ALDH1A3, Aldehyde dehydrogenase 1 family member A3, Canis lupus [E2R543]

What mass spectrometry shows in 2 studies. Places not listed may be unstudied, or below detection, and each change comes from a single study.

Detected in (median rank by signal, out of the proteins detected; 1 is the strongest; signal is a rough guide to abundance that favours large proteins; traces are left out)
• mammary tumor — rank 170 of 2000 (1 study)

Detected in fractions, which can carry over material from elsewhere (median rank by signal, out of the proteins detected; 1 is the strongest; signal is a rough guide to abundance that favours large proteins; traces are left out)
• ileum, mucus — rank 250 of 3100 (1 study)
• duodenum, mucus — rank 370 of 3300 (1 study)
• jejunum, mucus — rank 380 of 3500 (1 study)
• proximal colon, mucus — rank 410 of 3200 (1 study)
• cecum, mucus — rank 390 of 2700 (1 study)
• distal colon, mucus — rank 700 of 3600 (1 study)